**Ighv1-81 Immunoglobulin heavy variable 1-81, Mus musculus**

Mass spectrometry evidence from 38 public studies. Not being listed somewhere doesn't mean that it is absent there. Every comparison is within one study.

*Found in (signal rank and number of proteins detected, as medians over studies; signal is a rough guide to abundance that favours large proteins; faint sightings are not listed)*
* peritoneal fluid | no. 48 of 160 (1 study)
* feces (microbial community with Mus musculus) | no. 57 of 100 (1 study)
* blood plasma | no. 200 of 390 (8 studies, middle half 170 to 320)
* blood plasma (Mus musculus with Candida albicans) | no. 200 of 300 (1 study)
* thoracic aorta | no. 1200 of 7900 (1 study)
* cerebrospinal fluid | no. 610 of 2000 (2 studies, 340 to 880)
* intestine | no. 1900 of 7800 (2 studies, 1100 to 2700)
* skin | no. 1800 of 5500 (2 studies, 690 to 2800)
* colon | no. 1700 of 4900 (2 studies, 1500 to 1800)
* heart left ventricle | no. 1700 of 5100 (1 study)
* ileum | no. 2000 of 6100 (1 study)
* bloodstream-form parasites (Trypanosoma brucei brucei with Mus musculus) | no. 2000 of 5300 (1 study)
* tibialis anterior muscle | no. 1400 of 2800 (1 study)
* skeletal muscle | no. 2100 of 5600 (2 studies, 1200 to 2900)
* heart | no. 2500 of 5700 (6 studies, 1100 to 3500)
* lung | no. 3000 of 7100 (4 studies, 2500 to 4100)
* testis | no. 3600 of 7100 (2 studies, 1700 to 5400)
* distal colon | no. 3400 of 6000 (1 study)
* proximal colon | no. 3400 of 5900 (1 study)
* spleen | no. 4200 of 8500 (2 studies, 2600 to 5700)
* intestinal epithelial cells | no. 4000 of 7300 (1 study)
* stomach | no. 4200 of 8000 (2 studies, 4000 to 4400)
* cardiomyocytes | no. 3700 of 5500 (1 study)
* hippocampus | no. 4300 of 6800 (1 study)
* pancreas | no. 4700 of 7900 (1 study)

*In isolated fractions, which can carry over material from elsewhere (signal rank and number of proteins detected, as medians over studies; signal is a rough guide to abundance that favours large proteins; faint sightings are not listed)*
* blood serum, HDL | no. 170 of 610 (1 study)

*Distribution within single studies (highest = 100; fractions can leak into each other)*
* liver 100, kidney 82, brain 31

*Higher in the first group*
* aorta arch of adult male Ldlr-/- mice | high-fat diet vs normal chow diet | 2.8× (n=5)
* blood plasma of C57BL/6 (Black) mice | 12 days after Trypanosoma brucei brucei infection vs before infection, in control Black mice | 4.1× (n=3)
* blood plasma of haptoglobin-knockout mice | 12 days after Trypanosoma brucei brucei infection vs before infection, in haptoglobin-knockout mice | 16× (n=3)
* pancreas of mice | cerulein-induced acute pancreatitis vs sham | 1.9× (n=6)
* spleen of C57BL/6J mice | 4 weeks vs 1 week of age | 3.3× (n=10)

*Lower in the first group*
* kidney of C57BL/6J mice | 4 weeks vs 1 week of age | 2.2× (n=10)

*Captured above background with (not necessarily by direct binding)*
* chromatin immunoprecipitates from formaldehyde-crosslinked lung of C57BL/6N mice | BMAL1 pull-down vs IgG control, ZT7 | quantified only in BMAL1 ZT7 (n=3)

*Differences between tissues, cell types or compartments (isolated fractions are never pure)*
* Mus musculus | kidney vs brain | 2.7× higher (n=2)
* Mus musculus | liver vs brain | 3.3× higher (n=2)